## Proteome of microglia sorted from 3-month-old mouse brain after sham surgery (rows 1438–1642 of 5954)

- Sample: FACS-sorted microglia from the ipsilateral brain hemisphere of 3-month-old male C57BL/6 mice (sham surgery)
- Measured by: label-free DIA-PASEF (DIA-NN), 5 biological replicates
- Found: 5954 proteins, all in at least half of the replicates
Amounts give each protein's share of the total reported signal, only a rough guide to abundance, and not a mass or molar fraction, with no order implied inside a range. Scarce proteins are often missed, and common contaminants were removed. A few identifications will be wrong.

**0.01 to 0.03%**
Alanine--tRNA ligase, cytoplasmic (Aars1); ATP-binding cassette sub-family F member 3 (Abcf3); Golgi resident protein GCP60 (Acbd3); ATP-citrate synthase (Acly); Lysosomal acid phosphatase (Acp2); Medium-chain acyl-CoA ligase ACSF2, mitochondrial (Acsf2); Long-chain-fatty-acid--CoA ligase 4 (Acsl4); Alpha-actinin-1 (Actn1); Adenylosuccinate synthetase isozyme 1 (Adss1); Apolipoprotein B receptor (Apobr); ADP-ribosylation factor 3 (Arf3/Arf1); Rho GTPase-activating protein 1 (Arhgap1); Rho guanine nucleotide exchange factor 7 (Arhgef7); AT-rich interactive domain-containing protein 1A (Arid1a); PRA1 family protein 3 (Arl6ip5).
Arylsulfatase A (Arsa); Ubiquitin-like-conjugating enzyme ATG3 (Atg3); Bifunctional purine biosynthesis protein ATIC (Atic); V-type proton ATPase subunit S1 (Atp6ap1); Ataxin-2-like protein (Atxn2l); BRISC and BRCA1-A complex member 1 (Babam1); Vesicle transport protein SEC20 (Bnip1); BRO1 domain-containing protein BROX (Brox); Calpain-1 catalytic subunit (Capn1); Carbonyl reductase [NADPH] 3 (Cbr3); Chromobox protein homolog 5 (Cbx5); Coiled-coil domain-containing protein 22 (Ccdc22); Centrin-2 (Cetn2); Calcium homeostasis endoplasmic reticulum protein (Cherp); Chromatin target of PRMT1 protein (Chtop).
CB1 cannabinoid receptor-interacting protein 1 (Cnrip1); COMM domain-containing protein 10 (Commd10); COMM domain-containing protein 9 (Commd9); Catechol O-methyltransferase (Comt); Coatomer subunit gamma-1 (Copg1); COP9 signalosome complex subunit 3 (Cops3); COP9 signalosome complex subunit 6 (Cops6); COP9 signalosome complex subunit 7a (Cops7a); Carboxypeptidase E (Cpe); Histone lysine acetyltransferase CREBBP (Crebbp); Quinone oxidoreductase (Cryz); C-terminal-binding protein 2 (Ctbp2); Leydig cell tumor 10 kDa protein homolog (D8Ertd738e); L-xylulose reductase (Dcxr); Nucleolar RNA helicase 2 (Ddx21).
Probable ATP-dependent RNA helicase DDX23 (Ddx23); ATP-dependent RNA helicase DDX42 (Ddx42); DENN domain-containing protein 10 (Dennd10); Dehydrogenase/reductase SDR family member 7 (Dhrs7); DnaJ homolog subfamily C member 9 (Dnajc9); Deoxyribonuclease-2-alpha (Dnase2); Zinc finger protein ubi-d4 (Dpf2); Dipeptidyl peptidase 3 (Dpp3); Cytoplasmic dynein 1 heavy chain 1 (Dync1h1); Early endosome antigen 1 (Eea1); Eukaryotic translation initiation factor 2 subunit 1 (Eif2s1); ER membrane protein complex subunit 2 (Emc2); Emerin (Emd); Transcription and mRNA export factor ENY2 (Eny2); Epidermal growth factor receptor substrate 15-like 1 (Eps15l1).
Endoplasmic reticulum-Golgi intermediate compartment protein 1 (Ergic1); FAS-associated factor 1 (Faf1); Protein FAM76B (Fam76b); Fc receptor like 2 (Fcrl2); Ferrochelatase, mitochondrial (Fech); Fasciculation and elongation protein zeta-2 (Fez2); FK506-binding protein 15 (Fkbp15); Peptidyl-prolyl cis-trans isomerase FKBP5 (Fkbp5); Ferritin light chain 1 (Ftl1); RNA-binding protein FXR1 (Fxr1); FYN-binding protein 1 (Fyb1); Lysosomal alpha-glucosidase (Gaa); ARF GTPase-activating protein GIT2 (Git2); GMP synthase [glutamine-hydrolyzing] (Gmps); Guanine nucleotide-binding protein G(i) subunit alpha-3 (Gnai3).
G-protein coupled receptor 37-like 1 (Gpr37l1); Gasdermin-A (Gsdma); Gasdermin-D (Gsdmd); Histone H2A type 2-B (H2ac21); Haloacid dehalogenase-like hydrolase domain-containing protein 2 (Hdhd2); Heat shock protein beta-1 (Hspb1); Insulin-degrading enzyme (Ide); Insulin receptor-related protein (Insrr); Probable E3 ubiquitin-protein ligase IRF2BPL (Irf2bpl); Jupiter microtubule associated homolog 2 (Jpt2); Endoribonuclease LACTB2 (Lactb2); Ragulator complex protein LAMTOR5 (Lamtor5); Protein LSM12 (Lsm12); LYR motif-containing protein 4 (Lyrm4); Transcription factor MafB (Mafb).
MAP7 domain-containing protein 1 (Map7d1); S-adenosylmethionine synthase isoform type-2 (Mat2a); Malignant T-cell-amplified sequence 1 (Mcts1); Myocyte-specific enhancer factor 2A (Mef2a); Microfibrillar-associated protein 1A (Mfap1a/Mfap1b); MORC family CW-type zinc finger protein 3 (Morc3); Myb-binding protein 1A (Mybbp1a); Myosin-3 (Myh3); N-acetyl-D-glucosamine kinase (Nagk); ATP-dependent (S)-NAD(P)H-hydrate dehydratase (Naxd); Nuclear cap-binding protein subunit 2 (Ncbp2); Nuclear cap-binding protein subunit 3 (Ncbp3); Nuclear receptor coactivator 5 (Ncoa5); Protein NDRG2 (Ndrg2); NADH dehydrogenase [ubiquinone] 1 alpha subcomplex subunit 11 (Ndufa11).
NADH dehydrogenase [ubiquinone] 1 alpha subcomplex subunit 6 (Ndufa6); NADH dehydrogenase [ubiquinone] 1 beta subcomplex subunit 11, mitochondrial (Ndufb11); NADH dehydrogenase [ubiquinone] 1 beta subcomplex subunit 7 (Ndufb7); NADH dehydrogenase [ubiquinone] 1 beta subcomplex subunit 9 (Ndufb9); NADH dehydrogenase [ubiquinone] 1 subunit C2 (Ndufc2); Serine/threonine-protein kinase Nek7 (Nek7); Negative elongation factor A (Nelfa); Nucleolar protein 58 (Nop58); Puromycin-sensitive aminopeptidase (Npepps); Glucocorticoid receptor (Nr3c1); Nuclear migration protein nudC (Nudc); Nucleoporin p58/p45 (Nup58); OCIA domain-containing protein 1 (Ociad1); Obg-like ATPase 1 (Ola1); Platelet-activating factor acetylhydrolase IB subunit alpha1 (Pafah1b3).
Polyadenylate-binding protein-interacting protein 1 (Paip1); cGMP-inhibited 3',5'-cyclic phosphodiesterase 3B (Pde3b); [Pyruvate dehydrogenase (acetyl-transferring)] kinase isozyme 1, mitochondrial (Pdk1); Peroxisomal trans-2-enoyl-CoA reductase (Pecr); 14 kDa phosphohistidine phosphatase (Phpt1); Pleckstrin (Plek); DNA polymerase epsilon subunit 3 (Pole3); DNA-directed RNA polymerase II subunit RPB7 (Polr2g); Peptidyl-prolyl cis-trans isomerase D (Ppid); Peptidyl-prolyl cis-trans isomerase-like 1 (Ppil1); Serine/threonine-protein phosphatase 5 (Ppp5c); cAMP-dependent protein kinase catalytic subunit alpha (Prkaca); U4/U6 small nuclear ribonucleoprotein Prp31 (Prpf31); Phosphoserine aminotransferase (Psat1); 26S proteasome non-ATPase regulatory subunit 6 (Psmd6).
Tyrosine-protein phosphatase non-receptor type 11 (Ptpn11); Tyrosine-protein phosphatase non-receptor type 18 (Ptpn18); Pyrroline-5-carboxylate reductase 2 (Pycr2); UPF0461 protein C5orf24 homolog (Q80X32); Ras-related protein Rab-10 (Rab10); Ras-related protein Rab-32 (Rab32); Ras-related protein Rab-9A (Rab9a); Rab GTPase-binding effector protein 2 (Rabep2); Rab-like protein 6 (Rabl6); Double-strand-break repair protein rad21 homolog (Rad21); Arginine--tRNA ligase, cytoplasmic (Rars1); Ras association domain-containing protein 2 (Rassf2); Serine hydrolase RBBP9 (Rbbp9); CapZ-interacting protein (Rcsd1); Transcription factor p65 (Rela).
N-acylglucosamine 2-epimerase (Renbp); Large ribosomal subunit protein uL13 (Rpl13a); Large ribosomal subunit protein eL20 (Rpl18a); Large ribosomal subunit protein eL29 (Rpl29); Large ribosomal subunit protein uL3 (Rpl3); Ribonuclease P protein subunit p30 (Rpp30); Small ribosomal subunit protein uS14 (Rps29); Ribosomal protein S6 kinase alpha-5 (Rps6ka5); Phosphatidylinositol-3-phosphatase SAC1 (Sacm1l); Ribosome maturation protein SBDS (Sbds); SR-related and CTD-associated factor 8 (Scaf8); Thioredoxin reductase-like selenoprotein T (Selenot); Septin-11 (Septin11); 14-3-3 protein sigma (Sfn); SH3 domain-binding protein 1 (Sh3bp1).
Paired amphipathic helix protein Sin3a (Sin3a); Src kinase-associated phosphoprotein 2 (Skap2); Electrogenic aspartate/glutamate antiporter SLC25A12, mitochondrial (Slc25a12); Equilibrative nucleoside transporter 3 (Slc29a3); Slc35a4; SWI/SNF-related matrix-associated actin-dependent regulator of chromatin subfamily D member 2 (Smarcd2); Sphingomyelin phosphodiesterase (Smpd1); SLIT-ROBO Rho GTPase-activating protein 1 (Srgap1); Signal recognition particle 9 kDa protein (Srp9); Serine and arginine-rich splicing factor 11 (Srsf11); Serine/arginine-rich splicing factor 4 (Srsf4); Single-stranded DNA-binding protein, mitochondrial (Ssbp1); Serine-threonine kinase receptor-associated protein (Strap); Syntaxin-8 (Stx8); Syntaxin-binding protein 5 (Stxbp5).
Sin3 histone deacetylase corepressor complex component SDS3 (Suds3); FACT complex subunit SPT16 (Supt16h); Synapse-associated protein 1 (Syap1); Transcription factor A, mitochondrial (Tfam); THO complex subunit 7 homolog (Thoc7); Thy-1 membrane glycoprotein (Thy1); Mitochondrial import inner membrane translocase subunit Tim10 (Timm10); Tight junction protein 1 (Tjp1); Transmembrane 9 superfamily member 3 (Tm9sf3); Transmembrane emp24 domain-containing protein 5 (Tmed5); TATA element modulatory factor (Tmf1); Transportin-1 (Tnpo1); Mitochondrial import receptor subunit TOM70 (Tomm70); Tropomyosin alpha-4 chain (Tpm4); Thioredoxin domain-containing protein 5 (Txndc5).
Ubiquilin-4 (Ubqln4); UBX domain-containing protein 7 (Ubxn7); Ubiquitin carboxyl-terminal hydrolase isozyme L5 (Uchl5); Regulator of nonsense transcripts 1 (Upf1); Upstream stimulatory factor 1 (Usf1); Vesicle-associated membrane protein 4 (Vamp4); Vacuolar protein sorting-associated protein VTA1 homolog (Vta1); Zinc finger CCCH domain-containing protein 4 (Zc3h4); Zinc finger protein 638 (Zfp638); DBIRD complex subunit ZNF326 (Znf326).